# Hyou1 (Hypoxia up-regulated protein 1) in Rattus norvegicus

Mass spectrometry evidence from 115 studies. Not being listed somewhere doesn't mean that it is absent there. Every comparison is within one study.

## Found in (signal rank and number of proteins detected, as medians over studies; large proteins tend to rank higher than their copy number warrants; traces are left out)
spermatocytes	#16 of 4300 (1 study)
spermatids	#20 of 4200 (1 study)
Sertoli cells	#35 of 4400 (1 study)
R28 cells	#43 of 4200 (1 study)
prostate	#57 of 3900 (1 study)
INS-1E cells	#130 of 6300 (2 studies, 43 to 210)
cardiomyocyte-neuron co-culture	#79 of 2500 (1 study)
neurointermediate lobe of pituitary	#150 of 7400 (2 studies, 110 to 200)
INS-1 832/13 cells	#140 of 3200 (1 study)
cardiac fibroblasts	#160 of 2800 (1 study)
heart primordium	#270 of 7200 (1 study)
ovary	#160 of 2400 (1 study)
primitive heart tube	#290 of 7100 (1 study)
INS-1 cells	#250 of 5000 (1 study)
testis	#210 of 3000 (4 studies, 120 to 260)
RCS cells	#230 of 3400 (1 study)
cortical neurons	#230 of 3300 (2 studies, 220 to 240)
submandibular gland	#280 of 4700 (1 study)
astrocytes	#200 of 2200 (2 studies, 180 to 230)
cardiomyocytes	#280 of 3500 (4 studies, 250 to 510)
oligodendrocyte precursor cells	#320 of 3400 (1 study)
visual cortex	#250 of 1900 (1 study)
ependymal cells	#200 of 1100 (1 study)
bone marrow mesenchymal stromal cells	#590 of 7300 (1 study)
left atrium	#530 of 5600 (1 study)
cultured neuronal cells	#570 of 6300 (1 study)
liver	#420 of 3300 (13 studies, middle half 360 to 450)
right atrium	#560 of 5700 (1 study)
heart ventricle	#340 of 2100 (1 study)
C6 cells	#250 of 1100 (2 studies, 220 to 290)
cochlea	#370 of 2000 (1 study)
medial prefrontal cortex	#550 of 4500 (1 study)
glomerulus	#660 of 6200 (1 study)
atrial cardiomyocytes	#570 of 4400 (1 study)
skin	#240 of 780 (1 study)
lateral septum	#570 of 3800 (1 study)
spleen	#480 of 2600 (1 study)
right ventricle	#690 of 5300 (1 study)
left ventricle	#710 of 5400 (1 study)
thymus	#610 of 3800 (1 study)
frontal cortex	#790 of 5800 (2 studies, 470 to 1100)
kidney tubules	#800 of 5900 (1 study)
medial amygdala	#710 of 4500 (1 study)
nucleus accumbens	#820 of 5900 (2 studies, 780 to 860)
lung	#790 of 5100 (3 studies, 570 to 1300)
hippocampus	#780 of 4200 (10 studies, middle half 530 to 1000)
liver microtissues	#380 of 880 (1 study)
cerebral cortex	#840 of 3900 (1 study)
spinal dorsal horn	#550 of 1700 (1 study)
NR8383 cells	#830 of 3700 (2 studies, 610 to 1100)
primary hepatocytes	#650 of 2200 (1 study)
PC12 cells	#870 of 3700 (2 studies, 380 to 1400)
kidney	#910 of 4000 (6 studies, 730 to 1400)
heart left ventricle	#840 of 3300 (4 studies, 390 to 1600)
heart	#830 of 3200 (10 studies, middle half 710 to 1100)
colon	#670 of 1800 (1 study)
brain	#870 of 3000 (8 studies, middle half 750 to 940)
neocortex	#920 of 3300 (1 study)
cerebellum molecular layer	#1200 of 5100 (1 study)
spinal cord	#1400 of 5500 (4 studies, 800 to 2500)
cerebellar white matter	#1300 of 4900 (1 study)
urine	#810 of 1900 (1 study)
plantaris muscle	#650 of 1100 (1 study)
NR8383 macrophages	#720 of 1300 (1 study)
blood	#770 of 1400 (1 study)
skeletal muscle	#1100 of 2600 (2 studies, 980 to 1300)
trigeminal ganglion	#1600 of 4800 (1 study)

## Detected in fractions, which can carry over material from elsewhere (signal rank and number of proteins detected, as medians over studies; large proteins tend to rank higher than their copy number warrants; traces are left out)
cardiomyocytes, membranes and myofilaments	#35 of 1500 (1 study)
INS-1E cells, membranes	#100 of 9300 (1 study)
cultured neurons, membranes	#100 of 2300 (1 study)
prefrontal cortex, synaptosomes	#140 of 1800 (1 study)
liver, microsomes	#260 of 5400 (1 study)
frontal cortex, synaptosomes	#300 of 6700 (1 study)
INS-1E cells, nucleus	#400 of 9300 (1 study)
cortical neurons, cell surface	#130 of 830 (1 study)
hippocampus, synaptoneurosomes	#280 of 3800 (1 study)
prefrontal cortex, cytosol	#160 of 1200 (2 studies)
spermatids, manchette	#220 of 1700 (1 study)
PC12 cells, culture medium	#210 of 1200 (1 study)
right ventricle, mitochondria	#390 of 2500 (1 study)
L6 myoblasts, membranes	#680 of 6200 (1 study)
hippocampus, synaptosomes	#450 of 2100 (1 study)
striatum, membranes	#600 of 2400 (1 study)

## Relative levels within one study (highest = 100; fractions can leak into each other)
testis 100, liver 84, spleen 26, lung 23, down to skeletal muscle 8
testis 100, lung 24, kidney 24, skeletal muscle 13
testis 100, liver 67, brain 35, kidney 29
fractions of INS-1E cells: membranes 100, whole 49, nucleus 45, cytoplasm 2

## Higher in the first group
colonic epithelial cells isolated from male Wistar Munich rats; bile acid diet (1% w/w, 10 days) vs control diet: 1.3× (n=5)
liver of adult female Wistar rats; pregnancy (day 18 of gestation) vs non-pregnant: 1.5× (n=7)

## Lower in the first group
rat INS-1E insulinoma cells; thapsigargin 200 nM (16 h) vs untreated: 4.5× (n=2)
rat INS-1E insulinoma cells; thapsigargin 200 nM (24 h) vs untreated: 4.7× (n=2)
secreted proteins in the culture medium of rat PC12 cells; VAMP7 knockout vs wild type: 4.3× (n=3)

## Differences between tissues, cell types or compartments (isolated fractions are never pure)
Rattus norvegicus brain; synaptic vesicle fraction vs synaptosome fraction: 2.1× lower (n=3)
Rattus norvegicus; brain vs liver: 2× lower (n=3)
Rattus norvegicus INS-1E cells; cytoplasm vs total lysate: 27× lower (n=3)
Rattus norvegicus INS-1E cells; membrane fraction vs total lysate: 1.6× higher (n=3)
Rattus norvegicus; kidney vs liver: 2.6× lower (n=3)
Rattus norvegicus; liver vs brain: 3.6× higher (n=8, technical repeats)
Rattus norvegicus; skeletal muscle vs liver, both fresh frozen: 5.7× lower (n=4)
Rattus norvegicus; leg muscle vs kidney: 1.7× lower (n=4)
Rattus norvegicus; testis vs liver, both fresh frozen: 1.6× higher (n=4)
Rattus norvegicus; testis vs kidney: 4.4× higher (n=4)